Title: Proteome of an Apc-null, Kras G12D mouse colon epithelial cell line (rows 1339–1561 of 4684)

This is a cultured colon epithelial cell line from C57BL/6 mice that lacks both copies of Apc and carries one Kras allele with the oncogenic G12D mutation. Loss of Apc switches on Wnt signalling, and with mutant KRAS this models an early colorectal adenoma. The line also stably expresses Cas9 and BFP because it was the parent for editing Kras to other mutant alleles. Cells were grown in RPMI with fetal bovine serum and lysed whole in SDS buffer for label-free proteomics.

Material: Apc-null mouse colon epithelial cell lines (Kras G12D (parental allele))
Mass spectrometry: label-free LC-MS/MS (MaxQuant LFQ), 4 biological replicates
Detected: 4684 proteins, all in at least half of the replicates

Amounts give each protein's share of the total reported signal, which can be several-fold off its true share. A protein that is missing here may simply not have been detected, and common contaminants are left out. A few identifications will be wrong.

rank,gene,name,share (ppm)
1339,Cpsf7,Cleavage and polyadenylation specificity factor subunit 7,92
1340,Add1,Alpha-adducin,92
1341,Uqcrh,"Cytochrome b-c1 complex subunit 6, mitochondrial",92
1342,Heatr3,HEAT repeat-containing protein 3,92
1343,Tmem43,Transmembrane protein 43,92
1344,Irf2bp2,Interferon regulatory factor 2-binding protein 2,92
1345,Fmr1,Fragile X messenger ribonucleoprotein 1,92
1346,Dhodh,"Dihydroorotate dehydrogenase (quinone), mitochondrial",91
1347,Denr,Density-regulated protein,91
1348,Hnrnpul1,Heterogeneous nuclear ribonucleoprotein U-like protein 1,91
1349,Dbn1,Drebrin,91
1350,Prpf40a,Pre-mRNA-processing factor 40 homolog A,91
1351,Abi1,Abl interactor 1,91
1352,Emc8,ER membrane protein complex subunit 8,91
1353,Prpf3,U4/U6 small nuclear ribonucleoprotein Prp3,91
1354,Ak2,"Adenylate kinase 2, mitochondrial",90
1355,Msto1,Protein misato homolog 1,90
1356,Snx1,Sorting nexin-1,90
1357,Vapb,Vesicle-associated membrane protein-associated protein B,90
1358,Tubb2b,Tubulin beta-2B chain,90
1359,Arhgef10l,Rho guanine nucleotide exchange factor 10-like protein,90
1360,Sec23a,Protein transport protein Sec23A,90
1361,Ilf3,Interleukin enhancer-binding factor 3,90
1362,Atp5mk,"ATP synthase F(0) complex subunit k, mitochondrial",90
1363,Tm9sf3,Transmembrane 9 superfamily member 3,90
1364,Yme1l1,ATP-dependent zinc metalloprotease YME1L1,90
1365,Lama5,Laminin subunit alpha-5,90
1366,Aaas,Aladin,90
1367,Nt5c,"5'(3')-deoxyribonucleotidase, cytosolic type",90
1368,Ppp2r2a,Serine/threonine-protein phosphatase 2A 55 kDa regulatory subunit B alpha isoform,89
1369,Pcnp,PEST proteolytic signal-containing nuclear protein,89
1370,Crnkl1,Crooked neck-like protein 1,89
1371,Fis1,Mitochondrial fission 1 protein,89
1372,Wdr77,Methylosome protein WDR77,89
1373,Uap1l1,UDP-N-acetylhexosamine pyrophosphorylase-like protein 1,88
1374,Polr2a,DNA-directed RNA polymerase II subunit RPB1,88
1375,Trim25,E3 ubiquitin/ISG15 ligase TRIM25,88
1376,Zw10,Centromere/kinetochore protein zw10 homolog,88
1377,Cit,Citron Rho-interacting kinase,88
1378,Kntc1,Kinetochore-associated protein 1,88
1379,Dpysl3,Dihydropyrimidinase-related protein 3,88
1380,Ube3c,Ubiquitin-protein ligase E3C,88
1381,Ube3a,Ubiquitin-protein ligase E3A,88
1382,Plscr1,Phospholipid scramblase 1,88
1383,Nmt2,Glycylpeptide N-tetradecanoyltransferase 2,88
1384,Nit2,Omega-amidase NIT2,88
1385,Lsm8,U6 snRNA-associated Sm-like protein LSm8,88
1386,Gigyf2,GRB10-interacting GYF protein 2,88
1387,Ddx39b,Spliceosome RNA helicase Ddx39b,88
1388,Sart1,U4/U6.U5 tri-snRNP-associated protein 1,88
1389,Safb,Scaffold attachment factor B1,88
1390,Phpt1,14 kDa phosphohistidine phosphatase,88
1391,Ppp1r12a,Protein phosphatase 1 regulatory subunit 12A,87
1392,Txlna,Alpha-taxilin,87
1393,Snrpb/Snrpn,Small nuclear ribonucleoprotein-associated protein B,87
1394,Rasa3,Ras GTPase-activating protein 3,87
1395,Itga2,Integrin alpha-2,87
1396,Pitpna,Phosphatidylinositol transfer protein alpha isoform,87
1397,Scpep1,Retinoid-inducible serine carboxypeptidase,87
1398,Atp6v1g1,V-type proton ATPase subunit G 1,87
1399,Cox5b,"Cytochrome c oxidase subunit 5B, mitochondrial",87
1400,Srsf9,Serine/arginine-rich splicing factor 9,87
1401,Dnph1,5-hydroxymethyl-dUMP N-hydrolase,87
1402,Pla2g4a,Cytosolic phospholipase A2,87
1403,Ahctf1,Protein ELYS,87
1404,Smndc1,Survival of motor neuron-related-splicing factor 30,87
1405,Ubqln4,Ubiquilin-4,87
1406,Crkl,Crk-like protein,87
1407,Snx9,Sorting nexin-9,87
1408,Adi1,Acireductone dioxygenase,86
1409,Nbeal2,Neurobeachin-like protein 2,86
1410,Hdac1,Histone deacetylase 1,86
1411,Rer1,Protein RER1,86
1412,Ccn2,CCN family member 2,86
1413,Ppp1r18,Phostensin,86
1414,Eea1,Early endosome antigen 1,86
1415,Rhoc,Rho-related GTP-binding protein RhoC,86
1416,Aip,AH receptor-interacting protein,86
1417,Prpf6,Pre-mRNA-processing factor 6,86
1418,Cyc1,"Cytochrome c1, heme protein, mitochondrial",86
1419,Stmn2,Stathmin-2,86
1420,Grwd1,Glutamate-rich WD repeat-containing protein 1,86
1421,Fam98b,Protein FAM98B,86
1422,Prkar1a,cAMP-dependent protein kinase type I-alpha regulatory subunit,86
1423,Klc1,Kinesin light chain 1,86
1424,U2surp,U2 snRNP-associated SURP motif-containing protein,86
1425,Rfc1,Replication factor C subunit 1,85
1426,Aldh3a1,"Aldehyde dehydrogenase, dimeric NADP-preferring",85
1427,Trnt1,"CCA tRNA nucleotidyltransferase 1, mitochondrial",85
1428,Usp47,Ubiquitin carboxyl-terminal hydrolase 47,85
1429,Glod4,Glyoxalase domain-containing protein 4,85
1430,Cul2,Cullin-2,85
1431,Ncaph,Condensin complex subunit 2,85
1432,Ap3d1,AP-3 complex subunit delta-1,85
1433,Nat10,RNA cytidine acetyltransferase,85
1434,Ndufv1,"NADH dehydrogenase [ubiquinone] flavoprotein 1, mitochondrial",85
1435,Palld,Palladin,85
1436,Padi2,Protein-arginine deiminase type-2,85
1437,Adprh,ADP-ribosylhydrolase ARH1,85
1438,Mov10,Putative helicase MOV-10,84
1439,Ctbp1,C-terminal-binding protein 1,84
1440,Rpf2,Ribosome production factor 2 homolog,84
1441,Ap3b1,AP-3 complex subunit beta-1,84
1442,Ago2,Protein argonaute-2,84
1443,Aldh9a1,4-trimethylaminobutyraldehyde dehydrogenase,84
1444,Rex1bd,Required for excision 1-B domain-containing protein,83
1445,Dnttip2,Deoxynucleotidyltransferase terminal-interacting protein 2,83
1446,Nup35,Nucleoporin NUP35,83
1447,Rpa3,Replication protein A 14 kDa subunit,83
1448,Glrx5,"Glutaredoxin-related protein 5, mitochondrial",83
1449,Osbp,Oxysterol-binding protein 1,83
1450,Snx12,Sorting nexin-12,83
1451,Hmox2,Heme oxygenase 2,83
1452,Supt6h,Transcription elongation factor SPT6,83
1453,Mcmbp,Mini-chromosome maintenance complex-binding protein,83
1454,Cul5,Cullin-5,83
1455,Sbno1,Protein strawberry notch homolog 1,83
1456,Prxl2a,Peroxiredoxin-like 2A,83
1457,Metap2,Methionine aminopeptidase 2,83
1458,Tbl1x,F-box-like/WD repeat-containing protein TBL1X,82
1459,Tmed9,Transmembrane emp24 domain-containing protein 9,82
1460,Hadh,"Hydroxyacyl-coenzyme A dehydrogenase, mitochondrial",82
1461,Upp1,Uridine phosphorylase 1,82
1462,Tra2a,Transformer-2 protein homolog alpha,82
1463,Shcbp1,SHC SH2 domain-binding protein 1,82
1464,Ube4b,Ubiquitin conjugation factor E4 B,82
1465,Dhx29,ATP-dependent RNA helicase DHX29,82
1466,Fnta,Protein farnesyltransferase/geranylgeranyltransferase type-1 subunit alpha,82
1467,Gipc1,PDZ domain-containing protein GIPC1,82
1468,Ipo11,Importin-11,82
1469,Nudcd2,NudC domain-containing protein 2,81
1470,Gar1,H/ACA ribonucleoprotein complex subunit 1,81
1471,Mlec,Malectin,80
1472,Ppp1r8,Nuclear inhibitor of protein phosphatase 1,80
1473,Snap29,Synaptosomal-associated protein 29,80
1474,Sf3b4,Splicing factor 3B subunit 4,80
1475,Cobll1,Cordon-bleu protein-like 1,80
1476,Memo1,Protein MEMO1,80
1477,Dnajc11,DnaJ homolog subfamily C member 11,80
1478,Rrs1,Ribosome biogenesis regulatory protein homolog,80
1479,Larp7,La-related protein 7,80
1480,Myo5a,Unconventional myosin-Va,79
1481,Timm44,Mitochondrial import inner membrane translocase subunit TIM44,79
1482,Phf5a,PHD finger-like domain-containing protein 5A,79
1483,Luzp1,Leucine zipper protein 1,79
1484,Hacd3,Very-long-chain (3R)-3-hydroxyacyl-CoA dehydratase 3,79
1485,Ubtf,Nucleolar transcription factor 1,79
1486,Tradd,Tumor necrosis factor receptor type 1-associated DEATH domain protein,79
1487,Tmem214,Transmembrane protein 214,79
1488,Cherp,Calcium homeostasis endoplasmic reticulum protein,79
1489,Cul1,Cullin-1,79
1490,Ppp4c,Serine/threonine-protein phosphatase 4 catalytic subunit,78
1491,Polrmt,"DNA-directed RNA polymerase, mitochondrial",78
1492,Pgp,Glycerol-3-phosphate phosphatase,78
1493,Tubb3,Tubulin beta-3 chain,78
1494,Thumpd3,tRNA (guanine(6)-N(2))-methyltransferase THUMP3,78
1495,Agfg1,Arf-GAP domain and FG repeat-containing protein 1,78
1496,Ano6,Anoctamin-6,78
1497,Arl6ip5,PRA1 family protein 3,78
1498,Ebp,"3-beta-hydroxysteroid-Delta(8),Delta(7)-isomerase",78
1499,Stxbp2,Syntaxin-binding protein 2,78
1500,Cops3,COP9 signalosome complex subunit 3,78
1501,Nup62,Nuclear pore glycoprotein p62,78
1502,Gtpbp1,GTP-binding protein 1,78
1503,Nudcd3,NudC domain-containing protein 3,78
1504,Aqr,RNA helicase aquarius,77
1505,Mak16,Protein MAK16 homolog,77
1506,Rab8a,Ras-related protein Rab-8A,77
1507,Sucla2,"Succinate--CoA ligase [ADP-forming] subunit beta, mitochondrial",77
1508,Fhod1,FH1/FH2 domain-containing protein 1,77
1509,Lrba,Lipopolysaccharide-responsive and beige-like anchor protein,77
1510,Grn,Progranulin,77
1511,Rprd1b,Regulation of nuclear pre-mRNA domain-containing protein 1B,76
1512,Vapa,Vesicle-associated membrane protein-associated protein A,76
1513,Usp15,Ubiquitin carboxyl-terminal hydrolase 15,76
1514,Pigs,GPI-anchor transamidase component PIGS,76
1515,Myg1,MYG1 exonuclease,76
1516,Pxn,Paxillin,76
1517,Kpna6,Importin subunit alpha-7,76
1518,Atp6v0d1,V-type proton ATPase subunit d 1,76
1519,Zfr,Zinc finger RNA-binding protein,76
1520,Thoc1,THO complex subunit 1,76
1521,Pmpca,Mitochondrial-processing peptidase subunit alpha,76
1522,Elac2,Zinc phosphodiesterase ELAC protein 2,76
1523,Tcerg1,Transcription elongation regulator 1,76
1524,Smarca4,SWI/SNF-related matrix-associated actin-dependent regulator of chromatin subfamily A member 4,76
1525,Hspg2,Basement membrane-specific heparan sulfate proteoglycan core protein,76
1526,Nup107,Nuclear pore complex protein Nup107,75
1527,Uqcr10,Cytochrome b-c1 complex subunit 9,75
1528,Gng5,Guanine nucleotide-binding protein G(I)/G(S)/G(O) subunit gamma-5,75
1529,Hgs,Hepatocyte growth factor-regulated tyrosine kinase substrate,75
1530,Syap1,Synapse-associated protein 1,75
1531,Crocc,Rootletin,74
1532,Clpp,"ATP-dependent Clp protease proteolytic subunit, mitochondrial",74
1533,Nrbp1,Nuclear receptor-binding protein,74
1534,Ddah1,"N(G),N(G)-dimethylarginine dimethylaminohydrolase 1",74
1535,Slc25a10,Mitochondrial dicarboxylate carrier,74
1536,Msln,Mesothelin,74
1537,Arhgef18,Rho guanine nucleotide exchange factor 18,74
1538,Acsl3,Fatty acid CoA ligase Acsl3,74
1539,Dhrs1,Dehydrogenase/reductase SDR family member 1,74
1540,Enoph1,Enolase-phosphatase E1,74
1541,Comt,Catechol O-methyltransferase,74
1542,Ist1,IST1 homolog,74
1543,Alad,Delta-aminolevulinic acid dehydratase,74
1544,Aspscr1,Tether containing UBX domain for GLUT4,74
1545,Baiap2l1,BAR/IMD domain-containing adapter protein 2-like 1,73
1546,Akr1c13,Aldo-keto reductase family 1 member C13,73
1547,Aatf,Protein AATF,73
1548,Fam114a2,Protein FAM114A2,73
1549,Slc16a1,Monocarboxylate transporter 1,73
1550,Map2,Microtubule-associated protein 2,73
1551,Tuba1c,Tubulin alpha-1C chain,73
1552,Anapc4,Anaphase-promoting complex subunit 4,73
1553,Lsm6,U6 snRNA-associated Sm-like protein LSm6,72
1554,Acbd3,Golgi resident protein GCP60,72
1555,Ltn1,E3 ubiquitin-protein ligase listerin,72
1556,Thoc2,THO complex subunit 2,72
1557,Ndufb10,NADH dehydrogenase [ubiquinone] 1 beta subcomplex subunit 10,72
1558,Sec22b,Vesicle-trafficking protein SEC22b,72
1559,Stra6,Receptor for retinol uptake STRA6,72
1560,Surf4,Surfeit locus protein 4,72
1561,Trip10,Cdc42-interacting protein 4,72